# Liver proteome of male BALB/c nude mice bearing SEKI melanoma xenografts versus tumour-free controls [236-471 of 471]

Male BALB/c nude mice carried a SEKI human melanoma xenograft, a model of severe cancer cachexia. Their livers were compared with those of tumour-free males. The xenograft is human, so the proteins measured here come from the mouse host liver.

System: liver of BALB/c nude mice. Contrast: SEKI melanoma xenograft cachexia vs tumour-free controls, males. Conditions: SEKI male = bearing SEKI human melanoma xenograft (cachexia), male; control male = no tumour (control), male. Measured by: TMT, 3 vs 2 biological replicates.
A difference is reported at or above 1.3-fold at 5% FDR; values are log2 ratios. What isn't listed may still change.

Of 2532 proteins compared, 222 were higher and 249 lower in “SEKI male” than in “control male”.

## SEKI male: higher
• Ahsg Alpha-2-HS-glycoprotein  +0.6, 3/3 agree
• Slc3a1 Amino acid transporter heavy chain SLC3A1  +0.6, 3/3 agree
• Cdo1 Cysteine dioxygenase type 1  +0.6, 3/3 agree
• Arg1 Arginase-1  +0.6, 3/3 agree
• Slc38a3 Sodium-coupled neutral amino acid transporter 3  +0.6, 3/3 agree
• Smu1 WD40 repeat-containing protein SMU1  +0.5, 3/3 agree
• Ppib Peptidyl-prolyl cis-trans isomerase B  +0.5, 3/3 agree
• Alb Albumin  +0.5, 3/3 agree
• Cirbp Cold-inducible RNA-binding protein  +0.5, 3/3 agree
• Os9 Protein OS-9  +0.5, 3/3 agree
• Pla2g12b Group XIIB secretory phospholipase A2-like protein  +0.5, 3/3 agree
• Tm9sf2 Transmembrane 9 superfamily member 2  +0.5, 3/3 agree
• Epb41l2 Band 4.1-like protein 2  +0.5, 3/3 agree
• Rras Ras-related protein R-Ras  +0.5, 3/3 agree
• Cyp2c39 Cytochrome P450 2C39  +0.5, 3/3 agree
• Lgmn Legumain  +0.5, 3/3 agree
• Myl6 Myosin light polypeptide 6  +0.5, 3/3 agree
• Got1 Aspartate aminotransferase, cytoplasmic  +0.5, 3/3 agree
• Thrap3 Thyroid hormone receptor-associated protein 3  +0.5, 3/3 agree
• Lpgat1 Acyl-CoA:lysophosphatidylglycerol acyltransferase 1  +0.5, 3/3 agree
• Uba6 Ubiquitin-like modifier-activating enzyme 6  +0.5, 3/3 agree
• Clptm1 Putative lipid scramblase CLPTM1  +0.5, 3/3 agree
• Fdft1 Squalene synthase  +0.5, 3/3 agree
• Rhot1 Mitochondrial Rho GTPase 1  +0.5, 3/3 agree
• Fbxo6 F-box only protein 6  +0.5, 3/3 agree
• Golim4 Golgi integral membrane protein 4  +0.5, 3/3 agree
• Ybx3 Y-box-binding protein 3  +0.5, 3/3 agree
• Sh3bgrl Adapter Sh3bgrl  +0.5, 3/3 agree
• Atp6v1h V-type proton ATPase subunit H  +0.5, 3/3 agree
• Man2a1 Alpha-mannosidase 2  +0.5, 3/3 agree
• Ifitm2 Interferon-induced transmembrane protein 2  +0.5, 3/3 agree
• Fetub Fetuin-B  +0.5, 3/3 agree
• Hsd17b7 3-keto-steroid reductase/17-beta-hydroxysteroid dehydrogenase 7  +0.5, 3/3 agree
• Rcn1 Reticulocalbin-1  +0.5, 3/3 agree
• Eif6 Eukaryotic translation initiation factor 6  +0.5, 3/3 agree
• Acox2 Peroxisomal acyl-coenzyme A oxidase 2  +0.5, 3/3 agree
• Abcd2 ATP-binding cassette sub-family D member 2  +0.5, 3/3 agree
• Pls1 Plastin-1  +0.5, 3/3 agree
• Cyp3a13 Cytochrome P450 3A13  +0.5, 3/3 agree
• Hnrnpa0 Heterogeneous nuclear ribonucleoprotein A0  +0.5, 3/3 agree
• Atxn2l Ataxin-2-like protein  +0.5, 3/3 agree
• Ppif Peptidyl-prolyl cis-trans isomerase F, mitochondrial  +0.5, 3/3 agree
• Por NADPH--cytochrome P450 reductase  +0.5, 3/3 agree
• Alpl Alkaline phosphatase, tissue-nonspecific isozyme  +0.5, 3/3 agree
• Myh9 Myosin-9  +0.5, 3/3 agree
• Scamp1 Secretory carrier-associated membrane protein 1  +0.5, 3/3 agree
• Aldh1a3 Retinaldehyde dehydrogenase 3  +0.5, 3/3 agree
• Slc16a1 Monocarboxylate transporter 1  +0.4, 3/3 agree
• H1-1 Histone H1.1  +0.4, 3/3 agree
• Tpt1 Translationally-controlled tumor protein  +0.4, 3/3 agree
• Pkm Pyruvate kinase PKM  +0.4, 3/3 agree
• Akr1b7 Aldo-keto reductase family 1 member B7  +0.4, 3/3 agree
• Rrbp1 Ribosome-binding protein 1  +0.4, 3/3 agree
• Proz Vitamin K-dependent protein Z  +0.4, 3/3 agree
• Vamp8 Vesicle-associated membrane protein 8  +0.4, 3/3 agree
• Sod3 Extracellular superoxide dismutase [Cu-Zn]  +0.4, 3/3 agree
• Cyp2b10 Cytochrome P450 2B10  +0.4, 3/3 agree
• Plg Plasminogen  +0.4, 3/3 agree
• Coa7 Cytochrome c oxidase assembly factor 7  +0.4, 3/3 agree
• Tbc1d9b TBC1 domain family member 9B  +0.4, 3/3 agree
• Dstn Destrin  +0.4, 3/3 agree
• Erg28 Ergosterol biosynthetic protein 28 homolog  +0.4, 3/3 agree
• Cxadr Coxsackievirus and adenovirus receptor homolog  +0.4, 3/3 agree
• Itih2 Inter-alpha-trypsin inhibitor heavy chain H2  +0.4, 3/3 agree
• Egfr Epidermal growth factor receptor  +0.4, 3/3 agree
• Wars1 Tryptophan--tRNA ligase, cytoplasmic  +0.4, 3/3 agree
• Commd7 COMM domain-containing protein 7  +0.4, 3/3 agree
• Sdsl Serine dehydratase-like  +0.4, 3/3 agree
• Erh Enhancer of rudimentary homolog  +0.4, 3/3 agree
• Tpm4 Tropomyosin alpha-4 chain  +0.4, 3/3 agree
• Fam83h Protein FAM83H  +0.4, 3/3 agree
• Cyp3a41a Cytochrome P450 3A41  +0.4, 3/3 agree
• Ninj1 Ninjurin-1  +0.4, 3/3 agree
• Pter N-acetyltaurine hydrolase  +0.4, 3/3 agree
• Pnn Pinin  +0.4, 3/3 agree
• Stub1 E3 ubiquitin-protein ligase CHIP  +0.4, 3/3 agree
• Rap1b Ras-related protein Rap-1b  +0.4, 3/3 agree
• Haus5 HAUS augmin-like complex subunit 5  +0.4, 3/3 agree
• Crip2 Cysteine-rich protein 2  +0.4, 3/3 agree
• Hdgfl2 Hepatoma-derived growth factor-related protein 2  +0.4, 3/3 agree
• Arf1 ADP-ribosylation factor 1  +0.4, 3/3 agree
• Parp3 Protein mono-ADP-ribosyltransferase PARP3  +0.4, 3/3 agree
• Gne Bifunctional UDP-N-acetylglucosamine 2-epimerase/N-acetylmannosamine kinase  +0.4, 3/3 agree
• Dhrsx Polyprenol dehydrogenase  +0.4, 3/3 agree
• Naga Alpha-N-acetylgalactosaminidase  +0.4, 3/3 agree
• Mgat1 Alpha-1,3-mannosyl-glycoprotein 2-beta-N-acetylglucosaminyltransferase  +0.4, 3/3 agree
• Nucb1 Nucleobindin-1  +0.4, 3/3 agree
• Rap1gds1 Rap1 GTPase-GDP dissociation stimulator 1  +0.4, 3/3 agree
• Bola1 BolA-like protein 1  +0.4, 3/3 agree
• Tmx1 Thioredoxin-related transmembrane protein 1  +0.4, 3/3 agree
• Hgs Hepatocyte growth factor-regulated tyrosine kinase substrate  +0.4, 3/3 agree
• Dnajc3 DnaJ homolog subfamily C member 3  +0.4, 3/3 agree
• Sel1l Protein sel-1 homolog 1  +0.4, 3/3 agree
• Hnrnpa1 Heterogeneous nuclear ribonucleoprotein A1  +0.4, 3/3 agree
• Lrrc59 Leucine-rich repeat-containing protein 59  +0.4, 3/3 agree
• Sdc4 Syndecan-4  +0.4, 3/3 agree
• Myl12b Myosin regulatory light chain 12B  +0.4, 3/3 agree
• Cbr1 Carbonyl reductase [NADPH] 1  +0.4, 3/3 agree
• Arhgdia Rho GDP-dissociation inhibitor 1  +0.4, 3/3 agree
• Csrp3 Cysteine and glycine-rich protein 3  +0.4, 3/3 agree
• Rpl37 Large ribosomal subunit protein eL37  +0.4, 3/3 agree
• Fkbp11 Peptidyl-prolyl cis-trans isomerase FKBP11  +0.4, 3/3 agree
• Bin2 Bridging integrator 2  +0.4, 3/3 agree
• Serpinf2 Alpha-2-antiplasmin  +0.4, 3/3 agree
• Safb Scaffold attachment factor B1  +0.4, 3/3 agree

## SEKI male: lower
• Coq8a Atypical kinase COQ8A, mitochondrial  -0.6, 3/3 agree
• Rasip1 Ras-interacting protein 1  -0.6, 3/3 agree
• Nub1 NEDD8 ultimate buster 1  -0.6, 3/3 agree
• Ptms Parathymosin  -0.6, 3/3 agree
• Fmo1 Flavin-containing monooxygenase 1  -0.6, 3/3 agree
• Acot12 Acetyl-coenzyme A thioesterase  -0.6, 3/3 agree
• Gcat 2-amino-3-ketobutyrate coenzyme A ligase, mitochondrial  -0.6, 3/3 agree
• Acad10 Acyl-CoA dehydrogenase family member 10  -0.6, 3/3 agree
• Slc2a2 Solute carrier family 2, facilitated glucose transporter member 2  -0.5, 3/3 agree
• Cyp2j5 Cytochrome P450 2J5  -0.5, 3/3 agree
• Lpp Lipoma-preferred partner homolog  -0.5, 3/3 agree
• Aspa Aspartoacylase  -0.5, 3/3 agree
• Ces3b Carboxylesterase 3B  -0.5, 3/3 agree
• Ak2 Adenylate kinase 2, mitochondrial  -0.5, 3/3 agree
• Cyp2d10 Cytochrome P450 2D10  -0.5, 3/3 agree
• Cyb5b Cytochrome b5 type B  -0.5, 3/3 agree
• Akr1c13 Aldo-keto reductase family 1 member C13  -0.5, 3/3 agree
• Ca14 Carbonic anhydrase 14  -0.5, 3/3 agree
• Uox Uricase  -0.5, 3/3 agree
• Eno1 Alpha-enolase  -0.5, 3/3 agree
• Hibadh 3-hydroxyisobutyrate dehydrogenase, mitochondrial  -0.5, 3/3 agree
• Lap3 Cytosol aminopeptidase  -0.5, 3/3 agree
• Eml4 Echinoderm microtubule-associated protein-like 4  -0.5, 3/3 agree
• Mettl26 Methyltransferase-like 26  -0.5, 3/3 agree
• Gpx1 Glutathione peroxidase 1  -0.5, 3/3 agree
• Dhdh Trans-1,2-dihydrobenzene-1,2-diol dehydrogenase  -0.5, 3/3 agree
• Lipa Lysosomal acid lipase/cholesteryl ester hydrolase  -0.5, 3/3 agree
• Ddt D-dopachrome decarboxylase  -0.5, 3/3 agree
• Ddx4 ATP-dependent RNA helicase DDX4  -0.5, 3/3 agree
• Glo1 Lactoylglutathione lyase  -0.5, 3/3 agree
• Decr1 2,4-dienoyl-CoA reductase [(3E)-enoyl-CoA-producing], mitochondrial  -0.5, 3/3 agree
• Eps15l1 Epidermal growth factor receptor substrate 15-like 1  -0.5, 3/3 agree
• Acy3 N-acyl-aromatic-L-amino acid amidohydrolase (carboxylate-forming)  -0.5, 3/3 agree
• Hsp90aa1 Heat shock protein HSP 90-alpha  -0.5, 3/3 agree
• Slc25a42 Mitochondrial coenzyme A transporter SLC25A42  -0.5, 3/3 agree
• Acsm5 Acyl-coenzyme A synthetase ACSM5, mitochondrial  -0.5, 3/3 agree
• Myo6 Unconventional myosin-VI  -0.5, 3/3 agree
• Reep6 Receptor expression-enhancing protein 6  -0.5, 3/3 agree
• Pgrmc1 Membrane-associated progesterone receptor component 1  -0.5, 3/3 agree
• Gphn Gephyrin  -0.5, 3/3 agree
• Pycr3 Pyrroline-5-carboxylate reductase 3  -0.5, 3/3 agree
• Ddc Aromatic-L-amino-acid decarboxylase  -0.5, 3/3 agree
• Acot2 Acyl-coenzyme A thioesterase 2, mitochondrial  -0.5, 3/3 agree
• Prxl2b Prostamide/prostaglandin F synthase  -0.5, 3/3 agree
• Acadsb Short/branched chain specific acyl-CoA dehydrogenase, mitochondrial  -0.5, 3/3 agree
• Sod1 Superoxide dismutase [Cu-Zn]  -0.5, 3/3 agree
• Acsl4 Long-chain-fatty-acid--CoA ligase 4  -0.5, 3/3 agree
• Amdhd2 N-acetylglucosamine-6-phosphate deacetylase  -0.5, 3/3 agree
• Cmah Cytidine monophosphate-N-acetylneuraminic acid hydroxylase  -0.5, 3/3 agree
• Adh1 Alcohol dehydrogenase 1  -0.5, 3/3 agree
• Ecsit Evolutionarily conserved signaling intermediate in Toll pathway, mitochondrial  -0.5, 3/3 agree
• Mtarc2 Mitochondrial amidoxime reducing component 2  -0.5, 3/3 agree
• Creg1 Protein CREG1  -0.5, 3/3 agree
• Etfa Electron transfer flavoprotein subunit alpha, mitochondrial  -0.5, 3/3 agree
• Ist1 IST1 homolog  -0.5, 3/3 agree
• Cmbl Carboxymethylenebutenolidase homolog  -0.5, 3/3 agree
• Hsp90ab1 Heat shock protein HSP 90-beta  -0.5, 3/3 agree
• Gstm6 Glutathione S-transferase Mu 6  -0.5, 3/3 agree
• Carhsp1 Calcium-regulated heat stable protein 1  -0.5, 3/3 agree
• Agmo Alkylglycerol monooxygenase  -0.5, 3/3 agree
• Lonp1 Lon protease homolog, mitochondrial  -0.5, 3/3 agree
• Ugp2 UTP--glucose-1-phosphate uridylyltransferase  -0.5, 3/3 agree
• Pygl Glycogen phosphorylase, liver form  -0.5, 3/3 agree
• Ces2c Acylcarnitine hydrolase  -0.5, 3/3 agree
• Sec14l2 SEC14-like protein 2  -0.4, 3/3 agree
• Enpep Glutamyl aminopeptidase  -0.4, 3/3 agree
• Atp11c Phospholipid-transporting ATPase 11C  -0.4, 3/3 agree
• Cycs Cytochrome c, somatic  -0.4, 3/3 agree
• Slco1b2 Solute carrier organic anion transporter family member 1B2  -0.4, 3/3 agree
• Phyh Phytanoyl-CoA dioxygenase, peroxisomal  -0.4, 3/3 agree
• Etfb Electron transfer flavoprotein subunit beta  -0.4, 3/3 agree
• Pbld2 Phenazine biosynthesis-like domain-containing protein 2  -0.4, 3/3 agree
• Aldh9a1 4-trimethylaminobutyraldehyde dehydrogenase  -0.4, 3/3 agree
• Gnb2 Guanine nucleotide-binding protein G(I)/G(S)/G(T) subunit beta-2  -0.4, 3/3 agree
• Ceacam1 Cell adhesion molecule CEACAM1  -0.4, 3/3 agree
• Pbld1 Phenazine biosynthesis-like domain-containing protein 1  -0.4, 3/3 agree
• Akr1e2 1,5-anhydro-D-fructose reductase  -0.4, 3/3 agree
• Cyp2c54 Cytochrome P450 2C54  -0.4, 3/3 agree
• Sars2 Serine--tRNA ligase, mitochondrial  -0.4, 3/3 agree
• Arfip1 Arfaptin-1  -0.4, 3/3 agree
• Ddah1 N(G),N(G)-dimethylarginine dimethylaminohydrolase 1  -0.4, 3/3 agree
• Gstt1 Glutathione S-transferase theta-1  -0.4, 3/3 agree
• Aldh5a1 Succinate-semialdehyde dehydrogenase, mitochondrial  -0.4, 3/3 agree
• Prdx6 Peroxiredoxin-6  -0.4, 3/3 agree
• Acsf2 Medium-chain acyl-CoA ligase ACSF2, mitochondrial  -0.4, 3/3 agree
• Letm1 Mitochondrial proton/calcium exchanger protein  -0.4, 3/3 agree
• Eci2 Enoyl-CoA delta isomerase 2  -0.4, 3/3 agree
• Acaa2 3-ketoacyl-CoA thiolase, mitochondrial  -0.4, 3/3 agree
• Dhrs4 Dehydrogenase/reductase SDR family member 4  -0.4, 3/3 agree
• Hspa9 Stress-70 protein, mitochondrial  -0.4, 3/3 agree
• Mtss1 Protein MTSS 1  -0.4, 3/3 agree
• Sucla2 Succinate--CoA ligase [ADP-forming] subunit beta, mitochondrial  -0.4, 3/3 agree
• Nfu1 NFU1 iron-sulfur cluster scaffold homolog, mitochondrial  -0.4, 3/3 agree
• Hsdl2 Hydroxysteroid dehydrogenase-like protein 2  -0.4, 3/3 agree
• Uqcr10 Cytochrome b-c1 complex subunit 9  -0.4, 3/3 agree
• Rida 2-iminobutanoate/2-iminopropanoate deaminase  -0.4, 3/3 agree
• Ugt1a6 UDP-glucuronosyltransferase 1A6  -0.4, 3/3 agree
• Rbm47 RNA-binding protein 47  -0.4, 3/3 agree
• Gpld1 Phosphatidylinositol-glycan-specific phospholipase D  -0.4, 3/3 agree
• Casp8 Caspase-8  -0.4, 3/3 agree
• H2az2 Histone H2A.V  -0.4, 3/3 agree
• Acbd5 Acyl-CoA-binding domain-containing protein 5  -0.4, 3/3 agree
• Ndufa13 NADH dehydrogenase [ubiquinone] 1 alpha subcomplex subunit 13  -0.4, 3/3 agree
• Eci1 Enoyl-CoA delta isomerase 1, mitochondrial  -0.4, 3/3 agree
• Rmdn2 Regulator of microtubule dynamics protein 2  -0.4, 3/3 agree
• Gulo L-gulonolactone oxidase  -0.4, 3/3 agree
• Emc2 ER membrane protein complex subunit 2  -0.4, 3/3 agree
• Gnb1 Guanine nucleotide-binding protein G(I)/G(S)/G(T) subunit beta-1  -0.4, 3/3 agree
• Hibch 3-hydroxyisobutyryl-CoA hydrolase, mitochondrial  -0.4, 3/3 agree
• Pfkm ATP-dependent 6-phosphofructokinase, muscle type  -0.4, 3/3 agree
• Stip1 Stress-induced-phosphoprotein 1  -0.4, 3/3 agree
• Ttr Transthyretin  -0.4, 3/3 agree
• Akr1a1 Aldo-keto reductase family 1 member A1  -0.4, 3/3 agree
• Otc Ornithine transcarbamylase, mitochondrial  -0.4, 3/3 agree
• Uqcrc1 Cytochrome b-c1 complex subunit 1, mitochondrial  -0.4, 3/3 agree
• Sod2 Superoxide dismutase [Mn], mitochondrial  -0.4, 3/3 agree
• Qdpr Dihydropteridine reductase  -0.4, 3/3 agree
• Slc25a13 Electrogenic aspartate/glutamate antiporter SLC25A13, mitochondrial  -0.4, 3/3 agree
• Atp5f1b ATP synthase F(1) complex catalytic subunit beta, mitochondrial  -0.4, 3/3 agree
• Pxmp4 Peroxisomal membrane protein 4  -0.4, 3/3 agree
• St13 Hsc70-interacting protein  -0.4, 3/3 agree
• Nqo2 Ribosyldihydronicotinamide dehydrogenase [quinone]  -0.4, 3/3 agree
• Atp5pb ATP synthase peripheral stalk subunit b, mitochondrial  -0.4, 3/3 agree
• Mapk3 Mitogen-activated protein kinase 3  -0.4, 3/3 agree
• Aldh6a1 Methylmalonate-semialdehyde/malonate-semialdehyde dehydrogenase [acylating], mitochondrial  -0.4, 3/3 agree
• Fmo5 Flavin-containing monooxygenase 5  -0.4, 3/3 agree
• Esd S-formylglutathione hydrolase  -0.4, 3/3 agree
• Kcmf1 E3 ubiquitin-protein ligase KCMF1  -0.4, 3/3 agree
• Ces2e Pyrethroid hydrolase Ces2e  -0.4, 3/3 agree
• Atp5mg ATP synthase F(0) complex subunit g, mitochondrial  -0.4, 3/3 agree
• Kpna4 Importin subunit alpha-3  -0.4, 3/3 agree